# Tc00.1047053509455.80 GTP-binding nuclear protein in Trypanosoma cruzi

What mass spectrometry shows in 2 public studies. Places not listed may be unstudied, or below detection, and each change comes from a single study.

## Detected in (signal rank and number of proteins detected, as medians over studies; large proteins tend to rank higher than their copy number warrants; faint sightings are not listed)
  cultured cells (Trypanosoma cruzi with Rattus norvegicus) | rank 110 of 3100 (1 study)
  cultured cells | rank 87 of 1900 (1 study)
  cultured cells | rank 290 of 2600 (2 studies, 120 to 460)

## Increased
  metacyclic trypomastigotes vs epimastigotes, in Trypanosoma cruzi Sylvio X10 metacyclic trypomastigotes purified from culture vs Trypanosoma cruzi Sylvio X10 epimastigotes from axenic culture: 1.5× (n=4)
  amastigotes vs epimastigotes, in Trypanosoma cruzi Sylvio X10 amastigotes purified from infected H9-C2 cardiomyocyte cultures vs Trypanosoma cruzi Sylvio X10 epimastigotes from axenic culture: 3× (n=4)
  cell-derived trypomastigotes vs epimastigotes, in Trypanosoma cruzi Sylvio X10 cell culture-derived trypomastigotes from infected H9-C2 cardiomyocyte cultures vs Trypanosoma cruzi Sylvio X10 epimastigotes from axenic culture: 2.2× (n=4)